== Plcl1 Inactive phospholipase C-like protein 1, Mus musculus ==

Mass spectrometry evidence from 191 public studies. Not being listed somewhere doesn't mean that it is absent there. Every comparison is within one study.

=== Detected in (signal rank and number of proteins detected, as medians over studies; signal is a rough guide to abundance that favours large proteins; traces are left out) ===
- pancreatic epithelial cells | rank 92 of 5400 (1 study)
- rectus femoris muscle | rank 120 of 2700 (1 study)
- nucleus pulposus | rank 230 of 4300 (1 study)
- thalamus | rank 750 of 8800 (1 study)
- ventral tegmental area | rank 470 of 3200 (1 study)
- forebrain | rank 750 of 7600 (1 study)
- diaphragm | rank 860 of 6100 (1 study)
- glomeruli | rank 1200 of 9700 (1 study)
- mesangial cells | rank 770 of 3500 (1 study)
- midbrain | rank 1200 of 5100 (1 study)
- corpus callosum | rank 1300 of 5100 (2 studies, 1100 to 1500)
- spinal cord | rank 1100 of 3400 (4 studies, 620 to 1400)
- kidney glomerulus | rank 1700 of 8800 (1 study)
- Purkinje cells | rank 1000 of 2600 (1 study)
- cortex | rank 1500 of 5400 (2 studies, 920 to 2000)
- cerebral cortex | rank 1600 of 6300 (11 studies, middle half 1100 to 2700)
- striatum | rank 1600 of 5700 (7 studies, 740 to 1800)
- brain | rank 1500 of 5100 (37 studies, middle half 1100 to 2100)
- hypothalamus | rank 1700 of 6000 (5 studies, 1400 to 3300)
- frontal cortex | rank 1700 of 5400 (2 studies, 1600 to 1800)
- cortical astrocytes | rank 1900 of 6500 (1 study)
- olfactory bulb | rank 1800 of 5200 (2 studies)
- lung fibroblasts | rank 2100 of 7100 (1 study)
- hippocampus | rank 1700 of 4500 (35 studies, middle half 1200 to 2200)
- dentate gyrus | rank 1600 of 3800 (2 studies, 1300 to 1900)
- nucleus accumbens | rank 1900 of 5400 (1 study)
- cerebellum | rank 2100 of 6300 (6 studies, 1600 to 3700)
- prefrontal cortex | rank 2000 of 5600 (4 studies, 1100 to 2100)
- brown adipose tissue | rank 2200 of 6000 (2 studies, 280 to 4000)
- glomerulus | rank 2200 of 6100 (3 studies, 1800 to 2300)
- primary neurons | rank 2900 of 9200 (1 study)
- brain endothelial cells | rank 2400 of 5500 (3 studies, 1800 to 2500)
- skeletal muscle | rank 2000 of 3700 (3 studies, 590 to 2900)
- microglia | rank 2600 of 6100 (8 studies, middle half 2400 to 3500)
- peripheral nerve | rank 1800 of 2900 (1 study)
- cortical GFP-negative cells | rank 2000 of 3200 (1 study)
- podocytes | rank 2600 of 5500 (2 studies, 1900 to 3400)
- inhibitory forebrain neurons | rank 2200 of 3800 (1 study)
- cortical neurons (Mus musculus with West Nile virus) | rank 2500 of 4800 (1 study)
- cortical neurons | rank 2800 of 5800 (6 studies, 1800 to 4400)
- spinal cord neural stem cells | rank 2800 of 5400 (1 study)
- kidney | rank 3100 of 6300 (10 studies, middle half 2600 to 4600)
- retina | rank 3300 of 6700 (2 studies, 2400 to 4100)
- Th2 cells | rank 3400 of 7100 (1 study)
- dentate gyrus granule cell layer | rank 2500 of 3700 (1 study)
- lung tumor | rank 3100 of 5500 (1 study)
- thoracic aorta | rank 3800 of 7900 (1 study)
- neural retina | rank 3400 of 6200 (2 studies, 2900 to 4000)
- circle of Willis | rank 2800 of 4000 (1 study)
- astrocytes | rank 3600 of 6800 (2 studies, 3500 to 3800)
- hippocampal neurons | rank 3900 of 7300 (2 studies, 3600 to 4200)
- embryo head | rank 4000 of 7400 (1 study)
- right atrium | rank 3400 of 5500 (1 study)
- primary myoblasts | rank 3600 of 6000 (1 study)
- kidney tubules | rank 3600 of 6100 (2 studies, 2700 to 4600)
- splenic red pulp macrophages | rank 3700 of 6400 (1 study)
- dorsal root ganglion | rank 4200 of 7900 (3 studies, 3300 to 5800)
- left atrium | rank 3600 of 5500 (1 study)
- embryonic cerebral cortex | rank 4000 of 6200 (2 studies, 3200 to 4900)
- spinal cord macrophages | rank 4800 of 8400 (1 study)
- lung | rank 4300 of 6600 (7 studies, 2000 to 5400)
- spleen | rank 4200 of 6100 (1 study)
- stomach | rank 5000 of 7700 (1 study)
- subcutaneous adipose tissue | rank 5400 of 8700 (1 study)
- visceral adipose tissue | rank 5900 of 8700 (1 study)

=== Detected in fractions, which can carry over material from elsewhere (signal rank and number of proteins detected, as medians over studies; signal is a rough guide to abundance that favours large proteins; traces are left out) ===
- spinal cord, insoluble fraction | rank 620 of 3800 (1 study)
- cerebral cortex, synaptoneurosomes | rank 960 of 8600 (1 study)
- gastrocnemius muscle, soluble fraction | rank 700 of 4300 (1 study)
- brain and spinal cord, myelin | rank 880 of 4400 (1 study)
- brain, membranes | rank 870 of 4300 (2 studies, 740 to 990)
- striatum, synaptosomes | rank 2000 of 7800 (1 study)
- hippocampus, cytosol | rank 2300 of 7800 (1 study)

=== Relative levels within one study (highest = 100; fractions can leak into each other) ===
- mesangial cells 100, podocytes 18
- brain 100, kidney 25, liver 13
- microglia 100, cultured microglia 15
- brain 100, kidney 34, liver 23
- dorsal spinal cord 100, dorsal root ganglion 12, sciatic nerve 11, paw skin 4

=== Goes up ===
- 4 weeks vs 1 week of age — brain of C57BL/6J mice — 2.1x (n=9)
- heterozygous Chchd10 mutant knock-in vs wild type — heart tissue of mice — 1.4x (n=4)
- 32 °C vs 37 °C, both in 350 mOsm/l medium — quiescent primary lung fibroblasts from mice, grown to confluence in culture — 1.7x (n=2)
- E15.5 vs E14 — neocortex lysate of CD-1 mice — 1.7x (n=3)

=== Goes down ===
- TLR9 ligand added vs none, in wild-type B cells stimulated with anti-IgM and anti-CD40 — splenic CD23+ B cells from mice, purified and stimulated in vitro — 1.6x (n=4)
- TLR9 ligand added vs none, in Rock1 knockout B cells stimulated with anti-IgM and anti-CD40 — splenic CD23+ B cells from mice, purified and stimulated in vitro — 1.4x (n=4)
- Hpb infection (day 14) vs naive, in control mice — duodenum of adult MCPT5WT x ST2f/f littermate control mice — 3.8x (n=4)
- Hpb infection (day 14) vs naive, in mast cell ST2 cKO mice — duodenum of adult MCPT5Cre x ST2f/f mast cell ST2 conditional knockout mice — 3.7x (n=4)
- wild-type Citrobacter rodentium infection vs uninfected — intestinal epithelial cells isolated from the colon of mice — 2x (n=2)
- young plasma sEV injection vs PBS injection — kidney of 21-month-old male C57BL/6J mice — 1.5x (n=4)
- cold (5 °C) vs thermoneutral (30 °C), 3 weeks — subcutaneous white adipose tissue of male C57BL/6J mice — 1.9x (n=5)

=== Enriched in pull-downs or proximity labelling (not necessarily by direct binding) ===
- anti-α5 IP vs anti-Gria2/3 control IP — immunoprecipitates from mouse hippocampus extract — 39x (n=4)
- anti-α5 IP vs anti-Gria2/3 control IP — immunoprecipitates from mouse olfactory bulb extract — 34x (n=4)

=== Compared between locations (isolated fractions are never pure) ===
- isolated brain endothelial cells vs full brain tissue — Mus musculus — 2.1x lower (n=4)
- dorsal spinal cord vs dorsal root ganglia — Mus musculus — 8.5x higher (n=6)
- kidney vs brain — Mus musculus — 4x lower (n=2)
- kidney vs brain — Mus musculus — 3x lower (n=2)
- liver vs brain — Mus musculus — 7.8x lower (n=2)
- liver vs brain — Mus musculus — 4.3x lower (n=2)
- mesangial cells vs endothelial cells — Mus musculus — 62x higher (n=5)
- podocytes vs endothelial cells — Mus musculus — 12x higher (n=5)

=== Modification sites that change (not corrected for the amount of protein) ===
- S78 phosphorylation (Q3USB7): 450 mOsm/l medium vs 350 mOsm/l control, both at 37 °C — quiescent primary lung fibroblasts from mice, grown to confluence in culture — 1.6x higher (n=2)
- S78 phosphorylation (Q3USB7): 32 °C vs 37 °C, both in 350 mOsm/l medium — quiescent primary lung fibroblasts from mice, grown to confluence in culture — 1.6x higher (n=2)
- S78 phosphorylation (Q3USB7): Fgfr2 lacking exon 18 overexpression vs GFP — mouse NMuMG mammary epithelial cells stably expressing the indicated construct — quantified only in Fgfr2-dE18 (n=4)
- S78 phosphorylation (Q3USB7): Fgfr2 lacking exon 18 vs full-length Fgfr2 — mouse NMuMG mammary epithelial cells stably expressing the indicated construct — 1.5x higher (n=4)
- T557 phosphorylation (Q3USB7): 32 °C vs 37 °C, both in 350 mOsm/l medium — quiescent primary lung fibroblasts from mice, grown to confluence in culture — 1.9x higher (n=2)
- T557 phosphorylation (Q3USB7): full-length Fgfr2 overexpression vs GFP — mouse NMuMG mammary epithelial cells stably expressing the indicated construct — 1.8x higher (n=4)
- T557 phosphorylation (Q3USB7): Fgfr2 lacking exon 18 overexpression vs GFP — mouse NMuMG mammary epithelial cells stably expressing the indicated construct — 2.6x higher (n=4)
- T94 phosphorylation (Q3USB7): 450 mOsm/l medium vs 350 mOsm/l control, both at 37 °C — quiescent primary lung fibroblasts from mice, grown to confluence in culture — 1.8x higher (n=2)
- T94 phosphorylation (Q3USB7): 32 °C vs 37 °C, both in 350 mOsm/l medium — quiescent primary lung fibroblasts from mice, grown to confluence in culture — 1.5x higher (n=2)
- T94 phosphorylation (Q3USB7): compound 258 (2 h) vs vehicle (2 h) — muscle bundles of mice — 3.9x higher (n=5)
- T94 phosphorylation (Q3USB7): compound 258 (30 min) vs vehicle (30 min) — muscle bundles of mice — 4.6x higher (n=5)